Sulfiredoxin-1 (Srxn1) in Mus musculus [Q9D975]

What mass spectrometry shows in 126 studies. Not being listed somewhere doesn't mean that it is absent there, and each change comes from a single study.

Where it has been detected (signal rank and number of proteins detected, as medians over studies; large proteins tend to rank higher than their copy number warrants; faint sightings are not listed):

  cancer-associated fibroblasts — #820 of 5500 (1 study)
  primary hepatocytes — #800 of 4900 (2 studies, 740 to 870)
  bone marrow-derived macrophages (Mus musculus with Mycobacterium avium) — #680 of 2100 (1 study)
  gonadal white adipocytes — #1300 of 7600 (1 study)
  muscle stem cells — #1300 of 6900 (1 study)
  small intestine — #1300 of 6000 (2 studies, 1100 to 1500)
  cultured microglia — #1700 of 7000 (1 study)
  Renca cells — #620 of 920 (1 study)
  granulosa cells — #1200 of 3200 (1 study)
  hepatocytes — #2000 of 6600 (3 studies, 430 to 2600)
  renal proximal tubule cells — #1200 of 2000 (1 study)
  MH22a cells — #2100 of 6300 (1 study)
  intestine — #2500 of 7600 (3 studies, 1700 to 3100)
  spinal cord stem cell cultures — #2500 of 7700 (1 study)
  alveolar macrophages — #1800 of 4000 (1 study)
  bone marrow-derived dendritic cells — #1500 of 2600 (1 study)
  preosteoclasts — #2200 of 5600 (1 study)
  Hoxb8-derived macrophages — #2000 of 4300 (1 study)
  BV-2 cells — #2600 of 7100 (2 studies, 1700 to 3500)
  NIH-3T3 cells — #2600 of 6800 (2 studies, 2500 to 2700)
  lung tumor — #2400 of 5500 (1 study)
  bone marrow-derived macrophages — #2500 of 6200 (7 studies, 860 to 5400)
  embryonic fibroblasts — #2800 of 6700 (6 studies, 2000 to 5100)
  immortalized bone marrow-derived macrophages — #2100 of 3500 (3 studies, 1400 to 3500)
  J774A.1 cells — #2700 of 5900 (1 study)
  immortalized macrophages — #2100 of 3400 (2 studies, 1200 to 3100)
  primary myoblasts — #2800 of 6000 (1 study)
  cortical neurons — #3000 of 6900 (1 study)
  cortical cultures — #2500 of 4200 (1 study)
  macrophages — #2900 of 5500 (2 studies, 2700 to 3100)
  liver sinusoidal endothelial cells — #3200 of 6500 (1 study)
  colon — #3900 of 8800 (1 study)
  BMA3.1A7 cells — #3100 of 5500 (1 study)
  large intestine — #3500 of 7300 (1 study)
  MIN6 cells — #3900 of 8300 (1 study)
  cortical astrocytes — #3500 of 6500 (1 study)
  liver — #3400 of 5800 (25 studies, middle half 2700 to 3700)
  B16 cells — #3300 of 5600 (1 study)
  dorsal root ganglion — #4200 of 8800 (2 studies, 3600 to 4700)
  heart — #3100 of 4600 (1 study)
  brain — #4000 of 7400 (3 studies, 2400 to 5100)
  kidney — #3800 of 6600 (7 studies, 750 to 5100)
  gonadal adipose tissue — #3900 of 6400 (1 study)
  mast cells — #3900 of 6600 (1 study)
  intestinal epithelial cells — #4200 of 7300 (1 study)
  N9 microglia — #4000 of 6300 (1 study)
  CD4+ T cells — #4000 of 6100 (1 study)
  bone marrow — #4000 of 6200 (1 study)
  sciatic nerve — #3900 of 5900 (2 studies, 2900 to 4900)
  small cell lung cancer cells — #3900 of 5700 (1 study)
  RAW264.7 cells — #4100 of 6200 (1 study)
  IMG microglial cells — #4700 of 8100 (1 study)
  spleen — #4300 of 6600 (1 study)
  lung — #5200 of 9400 (2 studies, 4100 to 6400)
  embryonic stem cells — #4300 of 6400 (3 studies, 2600 to 4700)
  pancreatic cancer cells — #4600 of 7100 (1 study)
  hypothalamus — #4400 of 6600 (2 studies, 4000 to 4800)
  stomach — #4900 of 7400 (2 studies, 4800 to 4900)
  subcutaneous white adipose tissue — #4800 of 7100 (2 studies, 4200 to 5400)
  lung fibroblasts — #4800 of 7100 (1 study)

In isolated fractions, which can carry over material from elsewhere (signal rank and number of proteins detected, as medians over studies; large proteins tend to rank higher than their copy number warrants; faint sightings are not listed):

  liver, extracellular matrix — #470 of 2800 (1 study)
  mesothelial cells, cytosol — #580 of 4200 (1 study)

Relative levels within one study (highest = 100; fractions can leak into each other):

  cultured microglia 100, BV-2 cells 99
  small intestine 100, liver 51, large intestine 24, brain 24, down to lung 9

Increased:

  urban PM0.2 (50 µg/ml, 24 h) vs vehicle [primary adult astrocyte cultures from cortex of adult C57BL/6J mice]: 2.1x (n=5)
  Compound 27 Elovl1 inhibitor (5 days) vs vehicle [cytoplasmic fraction of bone marrow cells from INR leukemic mice co-cultured with bone marrow endothelial cells]: 2.8x (n=3)
  FOXK1 overexpression vs empty vector, both activated with CD3/CD28 for 24 h [primary CD4+ T cells from mice transduced with a Foxk1 vector vs primary CD4+ T cells from mice transduced with an empty vector]: 1.6x (n=4)
  CD3/CD28 activation for 24 h vs non-stimulated, empty vector [primary CD4+ T cells from mice transduced with an empty vector]: quantified only in Control 24 h (n=4)
  CD3/CD28 activation for 48 h vs non-stimulated, empty vector [primary CD4+ T cells from mice transduced with an empty vector]: quantified only in Control 48 h (n=4)
  Usp30 knockout vs wild type, IL-2 maintained [in vitro activated cytotoxic T lymphocytes from mouse, maintained in IL-2]: 1.7x (n=4)
  Usp30 knockout vs wild type, both restimulated with anti-CD3 for 4.5 h [in vitro activated cytotoxic T lymphocytes from mouse, maintained in IL-2]: 2.4x (n=4)
  Usp30 knockout vs wild type, both restimulated with anti-CD3 for 4.5 h plus cycloheximide [in vitro activated cytotoxic T lymphocytes from mouse, maintained in IL-2]: 6x (n=4)
  4.5 h anti-CD3 restimulation vs IL-2 only, wild type [in vitro activated cytotoxic T lymphocytes from mouse, maintained in IL-2]: 6.5x (n=4)
  4.5 h anti-CD3 restimulation vs IL-2 only, Usp30 knockout [in vitro activated cytotoxic T lymphocytes from mouse, maintained in IL-2]: 9.6x (n=4)
  anti-CD3 restimulation (4.5 h) vs IL-2 maintained unstimulated, both untreated [mouse cytotoxic T lymphocytes (CD8+ effector T cells) expanded in culture]: 8.5x (n=4)
  spared nerve injury vs sham, 7 days after surgery [L3-5 dorsal root ganglia of 12-week-old male mice]: 1.6x (n=6)
  spared nerve injury vs sham, 10 days after surgery [L3-5 dorsal root ganglia of 4-week-old male mice]: 1.8x (n=6)
  spared nerve injury vs sham, 10 days after surgery [L3-5 dorsal root ganglia of 12-week-old female mice]: 1.6x (n=6)
  spared nerve injury vs sham, 10 days after surgery [L3-5 dorsal root ganglia of 12-week-old male mice]: 2x (n=6)
  spared nerve injury vs sham, 14 days after surgery [L3-5 dorsal root ganglia of 4-week-old female mice]: 1.5x (n=5)
  medium from Atg7 knockout adipocytes vs medium from wild type adipocytes, both on high-fat diet [medium conditioned for 24 h by gonadal white adipose tissue adipocytes from high-fat-diet-fed mice]: 4.2x (n=4)
  heterozygous Chchd10 mutant knock-in vs wild type [heart tissue of mice]: 4.3x (n=4)
  Igf2bp2 overexpression vs empty vector [hematopoietic stem cells from mice]: 1.7x (n=5)
  6-AN/Cys@ZIF-8 (24 h) vs untreated [mouse Hepa1-6 hepatoma cells]: 9.9x (n=4)
  pilocarpine-induced status epilepticus vs mock treatment, both 24 h after, diazepam given to both [hippocampus of adult male C57BL/6N mice]: 1.4x (n=4)
  hypoxia (10% O2) 24 h vs normoxia [mouse HL-1 cardiomyocyte cells]: 3.3x (n=3)
  hypoxia (10% O2) 48 h vs normoxia [mouse HL-1 cardiomyocyte cells]: 2.9x (n=3)
  LPS (24 h) vs untreated, in wild type cells [immortalized adult-derived mouse microglial (IMG) cells]: 3.6x (n=3)
  LPS (24 h) vs untreated, in Kdm5b knockout cells [immortalized adult-derived mouse microglial (IMG) cells]: 2.1x (n=3)
  4-OHT-induced Cdk8 deletion (Cdk8/19 knockout) vs ethanol vehicle [small intestinal organoids from VillinCreER T2 Cdk8 flox/flox Cdk19 knockout mice]: 1.6x (n=3)
  Mycobacterium tuberculosis infection (MOI 5, 24 h) vs uninfected [J774.2 mouse macrophage cells]: 2.3x (n=3)
  Foxn1 overexpression vs GFP control, both in normoxia [cultured mouse keratinocytes co-cultured with dermal fibroblasts]: 8.3x
  Foxn1 overexpression vs GFP control, both in hypoxia [cultured mouse keratinocytes co-cultured with dermal fibroblasts]: 11x
  4 weeks vs 1 week of age [kidney of C57BL/6J mice]: quantified only in 4 weeks (n=10)
  ischemia-reperfusion injury vs sham, both on control diet [kidney of male mice]: 13x (n=3)
  ischemia-reperfusion injury vs sham, both on methionine-deprived diet [kidney of male mice]: 6.9x (n=3)
  CDAHFD vs regular chow [liver of mice]: 4.3x (n=6)
  CCl4 vs olive oil control [liver of male C57BL/6 mice]: 1.8x (n=3)
  advanced NASH (fibrotic) vs normal [liver of mice]: 4x (n=8)
  hepatocyte Atg7 knockout with p62 S351A vs control [cytoplasmic fraction of livers from 3-month-old C57BL/6 mice]: 54x
  hepatocyte-specific Atg7 knockout vs control [cytoplasmic fraction of livers from 3-month-old C57BL/6 mice]: 67x
  partial hepatectomy vs control [liver of mice]: 2x (n=7)
  with gut microbiota vs germ-free, both fed high oleic safflower oil diet [liver of mice]: 2.1x (n=5)
  high-fat diet vs normal chow diet [liver of mice]: 2.8x (n=8)
  Neisseria OMVs (50 µg/mL, 24 h) vs PBS [mouse macrophages in culture]: 2x (n=3)
  cerulein-induced acute pancreatitis vs sham [pancreas of mice]: 15x (n=6)
  beta-cell Vps41 knockout vs floxed control [pancreatic islets of female mice]: 4.5x (n=3)
  24 h 2D culture of primary hepatocytes vs whole liver [primary hepatocytes isolated from liver of adult male C57BL/6NTac mice and 2D-cultured vs liver of adult male C57BL/6NTac mice]: 6x (n=8)
  IFN-γ and LPS (24 h) vs untreated [mouse RAW264.7 macrophage cell line]: 5.2x (n=3, technical repeats)
  Psmb7 knockout vs ROSA control knockout, both stimulated with LPS [RAW264.7-Dox-Cas9 mouse macrophage cells with Cas9 induced by doxycycline]: 1.6x (n=3)
  14-week-old vs 4-week-old females [sciatic nerve of C57BL/6J mice]: 2.1x (n=3)
  spared nerve injury vs sham surgery, 7 days after [sciatic nerve of 4-week-old female mice]: 1.7x (n=6)
  spared nerve injury vs sham surgery, 14 days after [sciatic nerve of 4-week-old female mice]: 1.9x (n=5)
  spared nerve injury vs sham surgery, 7 days after [sciatic nerve of 12-week-old male mice]: 1.7x (n=6)
  spared nerve injury vs sham surgery, 7 days after [sciatic nerve of 4-week-old male mice]: 2x (n=6)
  spared nerve injury vs sham surgery, 14 days after [sciatic nerve of 4-week-old male mice]: 2x (n=6)
  imiquimod with vehicle gel vs vehicle gel only [back skin of adult mice]: 2.1x (n=6)
  dietary restriction vs ad libitum feeding [small intestinal crypts of young mice]: 2.1x (n=4)
  cold (5 °C) vs thermoneutral (30 °C), 3 weeks [subcutaneous white adipose tissue of male C57BL/6J mice]: 1.7x (n=5)

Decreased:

  LPS plus dexamethasone vs LPS alone (24 h) [bone marrow-derived macrophages differentiated in vitro with M-CSF from C57BL/6J mice]: 1.6x (n=4)
  Spg11 knockout vs wild type, both after LPS priming and intracellular LPS [20,000×g organelle pellet of bone marrow-derived macrophages from mice]: 1.6x (n=4)
  Zbed6 knockout vs wild type [C2C12 mouse myoblast cells]: 2.2x
  cycloheximide vs none, during 4.5 h anti-CD3 restimulation, wild type [in vitro activated cytotoxic T lymphocytes from mouse, maintained in IL-2]: 32x (n=4)
  cycloheximide vs none, during 4.5 h anti-CD3 restimulation, Usp30 knockout [in vitro activated cytotoxic T lymphocytes from mouse, maintained in IL-2]: 14x (n=4)
  doxycycline (4.5 h) vs untreated, both restimulated with anti-CD3 [mouse cytotoxic T lymphocytes (CD8+ effector T cells) expanded in culture]: 2.7x (n=4)
  CYLD-deficient vs wild-type, day 4 of reprogramming [mouse embryonic fibroblasts and early iPSC colonies during reprogramming with Yamanaka factors]: 1.7x (n=3)
  72 h of epiblast-like cell induction vs untreated [mouse embryonic stem cells (E14TG2a) differentiated towards epiblast-like cells]: 1.7x (n=4)
  methionine-deprived diet vs control diet, both after ischemia-reperfusion injury [kidney of male mice]: 1.9x (n=3)
  NPLC0393 vs no NPLC0393, both with CCl4 [liver of male C57BL/6 mice]: 1.4x (n=3)
  p62 T352A knock-in vs p62 wild type, both with hepatocyte Atg7 knockout [cytoplasmic fraction of livers from 3-month-old C57BL/6 mice]: 36x
  treadmill exercise training vs sedentary, both on a high-fat diet [liver of mice]: 2.5x (n=8)
  IgE and IL-4 vs untreated [cultured primary mouse mast cells]: 1.5x (n=4)

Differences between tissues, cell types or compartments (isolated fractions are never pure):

  distal vs proximal colon epithelium [Mus musculus]: 1.8x lower (n=4)
  Lgr5-high cells vs Lgr5-low cells [Mus musculus]: 4.7x lower (n=12)

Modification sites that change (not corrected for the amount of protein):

  Y91 phosphotyrosine (Q9D975): Fgfr2 lacking exon 18 vs full-length Fgfr2 [mouse NMuMG mammary epithelial cells stably expressing the indicated construct]: 2.8x higher (n=3)